== M-SAA3.2 – Serum amyloid A protein in Bos taurus [A0A3Q1M5X4] ==

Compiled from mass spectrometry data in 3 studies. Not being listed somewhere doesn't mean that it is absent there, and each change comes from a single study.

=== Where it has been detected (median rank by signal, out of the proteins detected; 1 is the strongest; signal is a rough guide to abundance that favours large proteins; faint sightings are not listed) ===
- sour cream (microbial community with Bos taurus); no. 250 of 400 (1 study)
- milk; no. 260 of 400 (1 study)

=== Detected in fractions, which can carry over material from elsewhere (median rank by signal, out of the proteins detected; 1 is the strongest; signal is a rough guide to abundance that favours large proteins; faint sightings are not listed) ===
- uterine fluid, extracellular vesicles; no. 490 of 2100 (1 study)

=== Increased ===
- TNFα/IL-6/sIL-6R cytokines vs untreated, in culture medium of knee articular cartilage explants from 1-2-week-old calves: 1300× (n=3)
- injury plus cytokines vs untreated, in culture medium of knee articular cartilage explants from 1-2-week-old calves: 1700× (n=3)